== YPR127W (Putative pyridoxal reductase) in Saccharomyces cerevisiae ==

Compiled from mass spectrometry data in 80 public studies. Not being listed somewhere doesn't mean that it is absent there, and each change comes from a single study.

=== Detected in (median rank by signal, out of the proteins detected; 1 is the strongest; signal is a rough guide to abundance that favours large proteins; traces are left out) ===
* colonies [no. 500 of 2500 (1 study)]
* meiotic cells [no. 740 of 2600 (1 study)]
* cultured cells [no. 930 of 3200 (69 studies, middle half 590 to 1300)]
* yeast bread (Triticum aestivum with Saccharomyces cerevisiae) [no. 860 of 1400 (1 study)]

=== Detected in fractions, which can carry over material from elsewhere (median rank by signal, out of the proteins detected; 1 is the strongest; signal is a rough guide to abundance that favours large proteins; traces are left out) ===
* cultured cells, insoluble fraction [no. 110 of 620 (1 study)]

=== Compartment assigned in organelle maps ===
* cytosol [yeast cells]

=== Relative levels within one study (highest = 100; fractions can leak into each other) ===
* fractions of cultured cells: whole 100, ER membranes, Rtn1 immunoisolation 20, crude membranes 19, carbonate-washed membranes 15

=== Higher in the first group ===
* tunicamycin (4 h) vs untreated [wild-type Saccharomyces cerevisiae cells grown in SCD medium]: 3× (n=4)
* rpn4 deletion vs wild type, both untreated [wild-type Saccharomyces cerevisiae cells grown in SCD medium]: 1.8× (n=4)
* tunicamycin (4 h) vs untreated, in rpn4 deletion cells [wild-type Saccharomyces cerevisiae cells grown in SCD medium]: 2× (n=4)
* NatA knockout vs wild type, both grown on glycerol [BY4741 yeast cells]: 1.7× (n=3)
* heat stress 37 °C for 30 min vs 25 °C, both with bortezomib [Saccharomyces cerevisiae cells in culture, treated with bortezomib]: 2.1× (n=3)
* ups1Δ vs wild type [Saccharomyces cerevisiae cells grown in synthetic complete glucose medium]: 1.7× (n=4)
* 42 °C for 60 min vs 25 °C, wild type [Saccharomyces cerevisiae cells]: 2.9× (n=3)
* GC7 vs no GC7, both in spe1 deletion under 6 h nitrogen starvation [Saccharomyces cerevisiae BY4741 yeast cells]: 1.6× (n=4)
* 41°C for 4 h vs 25°C, in wild-type [Saccharomyces cerevisiae BY4741 cells grown in YPD]: 3× (n=3)
* heat stress (39 C) vs unstressed, supernatant fraction [high-speed sedimentation fractions of cross-linked lysate of Saccharomyces cerevisiae cells expressing Myc-tagged Tpk3]: 1.8× (n=3)
* 2 h glycerol at 37°C vs glucose, wild type [Saccharomyces cerevisiae BY4741 cells]: 1.6× (n=4)
* desiccated and rehydrated soluble fraction vs total lysate [clarified lysate of Saccharomyces cerevisiae BY4742 cells from log-phase culture]: 1.7× (n=3)
* ethanol vs glucose as carbon source, wild type [Saccharomyces cerevisiae cells]: 3.8× (n=4)
* prior heat shock vs no heat shock, 1 h glucose starvation [haploid Saccharomyces cerevisiae cells grown in SCD medium]: 1.8× (n=4)
* prior heat shock vs no heat shock, 1 h glucose starvation with antimycin A [haploid Saccharomyces cerevisiae cells grown in SCD medium]: 2.2× (n=4)
* prior heat shock vs no heat shock, 20 h glucose starvation with antimycin A [haploid Saccharomyces cerevisiae cells grown in SCD medium]: 2.1× (n=4)

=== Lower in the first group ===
* two-compartment scale-down system with glucose gradients vs single well-mixed chemostat [glucose-limited chemostat cultures of Saccharomyces cerevisiae CEN.PK113-7D]: 2.7× (n=18)
* Hsf1 depletion with Msn2/Msn4 deletion vs wild type, at 42 °C for 60 min [Saccharomyces cerevisiae cells]: 3.3× (n=3)
* 2 h recovery vs YPE growth, wild type [Saccharomyces cerevisiae cells]: 1.9× (n=3)
* spe1 deletion vs wild type, both under 6 h nitrogen starvation [Saccharomyces cerevisiae BY4741 yeast cells]: 1.9× (n=4)
* PMR1 deletion vs wild type [Saccharomyces cerevisiae cells grown on synthetic minimal glucose medium for 24 h]: 1.5× (n=3)
* Cdc48 C115S mutant vs wild type, at 24 h of growth [Saccharomyces cerevisiae whole-cell lysates from liquid culture]: 2.3× (n=4)
* pho81 deletion vs wild type, both under phosphate starvation [Saccharomyces cerevisiae W303-derived yeast cells]: 1.9× (n=3)
* atg13 pho81 double deletion vs wild type, both under phosphate starvation [Saccharomyces cerevisiae W303-derived yeast cells]: 2× (n=3)
* atg13 deletion vs wild type, both under nitrogen starvation [Saccharomyces cerevisiae W303-derived yeast cells]: 3.4× (n=3)
* atg13 pho81 double deletion vs wild type, both under nitrogen starvation [Saccharomyces cerevisiae W303-derived yeast cells]: 3.7× (n=3)
* oleate vs glucose as carbon source [whole cells of Saccharomyces cerevisiae strain BY4741]: 1.6× (n=4)
* glucose starvation in SC medium for 1 h vs exponential growth in glucose medium [haploid Saccharomyces cerevisiae cells grown in SCD medium]: 2.5× (n=4)
* glucose starvation in SC medium for 20 h vs exponential growth in glucose medium [haploid Saccharomyces cerevisiae cells grown in SCD medium]: 2.2× (n=4)

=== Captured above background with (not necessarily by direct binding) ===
* TurboID-V5-Rts3 vs TurboID-V5-Envy [streptavidin pull-downs from biotin-labelled Saccharomyces cerevisiae cells treated with rapamycin (200 ng/ml, 30 min)]: 3.3× (n=3)

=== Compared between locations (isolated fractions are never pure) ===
* Elo3-isolated ER membranes vs whole cell lysate [Saccharomyces cerevisiae cells expressing Elo3 bait grown in SCD complete medium]: 3.1× lower (n=3)
* Rtn1-isolated ER membranes vs whole cell lysate [Saccharomyces cerevisiae cells expressing Rtn1 bait grown in SCD complete medium]: 2.7× lower (n=3)

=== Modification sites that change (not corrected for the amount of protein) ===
* S245 phosphorylation (Q06494): 8 days of starvation vs exponential growth, both untreated [Saccharomyces cerevisiae cells grown in SD medium]: quantified only in day 8 untreated (n=3)